yrhO – Uncharacterized protein YrhO, Bacillus subtilis

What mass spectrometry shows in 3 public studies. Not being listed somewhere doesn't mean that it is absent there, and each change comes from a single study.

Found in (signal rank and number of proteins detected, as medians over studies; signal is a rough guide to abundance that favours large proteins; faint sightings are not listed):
  cultured cells	no. 970 of 1900 (2 studies, 500 to 1400)
  pellicle biofilm	no. 1500 of 2500 (1 study)

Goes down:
  32 h vs 8 h of biofilm growth, in pellicle biofilm of Bacillus subtilis NCIB 3610: 1.8× (n=3)